CALCB (Calcitonin gene-related peptide 2), Homo sapiens

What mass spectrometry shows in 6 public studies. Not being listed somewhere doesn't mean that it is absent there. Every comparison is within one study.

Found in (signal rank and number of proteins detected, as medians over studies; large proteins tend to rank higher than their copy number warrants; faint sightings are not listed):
  Ewing sarcoma cells: no. 2500 of 7300 (1 study)
  TT cells: no. 3100 of 8100 (1 study)
  Mast97 cells: no. 5500 of 8700 (1 study)

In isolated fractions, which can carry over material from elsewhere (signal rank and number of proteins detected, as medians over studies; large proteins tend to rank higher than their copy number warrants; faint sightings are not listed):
  HEK293T cells, culture medium: no. 310 of 1600 (1 study)
  HEK293 cells, culture medium: no. 440 of 2500 (1 study)

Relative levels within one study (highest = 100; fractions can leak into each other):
  TT cells 100

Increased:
  retinoic acid in 10% FBS for 6 days vs undifferentiated — human SH-SY5Y neuroblastoma cells — 6x (n=3)
  retinoic acid then retinoic acid plus TPA in 10% FBS for 6 days vs undifferentiated — human SH-SY5Y neuroblastoma cells — 2.6x (n=3)
  retinoic acid in 3% FBS for 6 days vs undifferentiated — human SH-SY5Y neuroblastoma cells — 3.6x (n=3)
  retinoic acid then retinoic acid plus TPA in 3% FBS for 6 days vs undifferentiated — human SH-SY5Y neuroblastoma cells — 3.3x (n=3)